# L-carnitine supplementation in mouse blastocysts paused for 5 days by mTOR inhibition

Mouse blastocysts were held in a diapause-like state with the mTOR inhibitor RapaLink-1 for 5 days, with or without 1 mM L-carnitine. L-carnitine lets long-chain fatty acids enter mitochondria via CPT1 for oxidation and extends the survival of paused embryos.

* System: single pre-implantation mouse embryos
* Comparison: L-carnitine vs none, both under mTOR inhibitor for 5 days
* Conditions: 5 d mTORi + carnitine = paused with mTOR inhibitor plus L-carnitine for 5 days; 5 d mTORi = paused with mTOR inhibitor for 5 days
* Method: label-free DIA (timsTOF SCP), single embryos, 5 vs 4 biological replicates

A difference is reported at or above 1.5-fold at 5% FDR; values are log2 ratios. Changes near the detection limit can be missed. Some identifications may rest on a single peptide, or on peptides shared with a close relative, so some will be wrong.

Of 4197 proteins tested, 24 were higher and 23 lower in “5 d mTORi + carnitine” than in “5 d mTORi”.

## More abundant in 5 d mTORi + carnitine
gene,protein id,name,log2 ratio
Selenbp1,P17563,Methanethiol oxidase,+1.5
Foxo3,Q9WVH4,Forkhead box protein O3,+1.4
Aldh1l1,Q8R0Y6,Cytosolic 10-formyltetrahydrofolate dehydrogenase,+1.3
Oat,P29758,"Ornithine aminotransferase, mitochondrial",+1.2
Aldh2,P47738,"Aldehyde dehydrogenase, mitochondrial",+1.2
Adk,P55264,Adenosine kinase,+1.1
Ezr,P26040,Ezrin,+1.1
Me2,Q99KE1,"NAD-dependent malic enzyme, mitochondrial",+1.1
Brd1,G5E8P1,Bromodomain-containing protein 1,+1.0
Cotl1,Q9CQI6,Coactosin-like protein,+0.9
Tpd52,Q62393,Tumor protein D52,+0.9
Tpd52l2,Q9CYZ2,Tumor protein D54,+0.9
Aldh9a1,Q9JLJ2,4-trimethylaminobutyraldehyde dehydrogenase,+0.9
Anxa5,P48036,Annexin A5,+0.9
Jup,Q02257,Junction plakoglobin,+0.8
Snx2,Q9CWK8,Sorting nexin-2,+0.7
Eef1e1,Q9D1M4,Eukaryotic translation elongation factor 1 epsilon-1,+0.7
Pkm,P52480,Pyruvate kinase PKM,+0.7
Paics,Q9DCL9,Bifunctional phosphoribosylaminoimidazole carboxylase/phosphoribosylaminoimidazole succinocarboxamide synthetase,+0.6

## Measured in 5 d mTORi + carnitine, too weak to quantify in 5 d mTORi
gene name,accession,description,replicates detected
Dad1,P61804,Dolichyl-diphosphooligosaccharide--protein glycosyltransferase subunit DAD1,4/5
Stat5a,P42230,Signal transducer and activator of transcription 5A,4/5
Chd2,E9PZM4,Chromodomain-helicase-DNA-binding protein 2,4/5
Adhfe1,Q8R0N6,"Hydroxyacid-oxoacid transhydrogenase, mitochondrial",5/5
Smad7,O35253,Mothers against decapentaplegic homolog 7,4/5

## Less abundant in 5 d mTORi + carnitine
symbol,accession,description,log2 ratio
Pdlim4,P70271,PDZ and LIM domain protein 4,-2.5
Acp3,Q8CE08,Prostatic acid phosphatase,-1.9
Reps2,Q80XA6,RalBP1-associated Eps domain-containing protein 2,-1.8
Efnb1,P52795,Ephrin-B1,-1.6
Marcksl1,P28667,MARCKS-related protein,-1.4
Slc6a8,Q8VBW1,Sodium- and chloride-dependent creatine transporter 1,-1.1
Ada,P03958,Adenosine deaminase,-1.1
Xylb,Q3TNA1,Xylulose kinase,-1.1
Nt5c,Q9JM14,"5'(3')-deoxyribonucleotidase, cytosolic type",-1.0
Sptbn2,Q68FG2,Spectrin beta chain,-1.0
Fbxl19,Q6PB97,F-box/LRR-repeat protein 19,-1.0
Cycs,P62897,"Cytochrome c, somatic",-1.0
Dbi,P31786,Acyl-CoA-binding protein,-0.9
Rab18,P35293,Ras-related protein Rab-18,-0.8
Ahnak,E9Q616,AHNAK nucleoprotein,-0.8
Septin9,Q80UG5,Septin-9,-0.8
Nid1,P10493,Nidogen-1,-0.8
Glipr2,Q9CYL5,Golgi-associated plant pathogenesis-related protein 1,-0.8
Sltm,Q8CH25,SAFB-like transcription modulator,-0.7
Rpia,P47968,Ribose-5-phosphate isomerase,-0.7
Cyc1,Q9D0M3,"Cytochrome c1, heme protein, mitochondrial",-0.7
Epb41l2,O70318,Band 4.1-like protein 2,-0.6
Tra2a,Q6PFR5,Transformer-2 protein homolog alpha,-0.6

FOXO3, mitochondrial Aldh2, ornithine aminotransferase and Aldh1l1 are higher with carnitine. Pdlim4, ephrin-B1, Marcksl1 and the creatine transporter Slc6a8 are lower.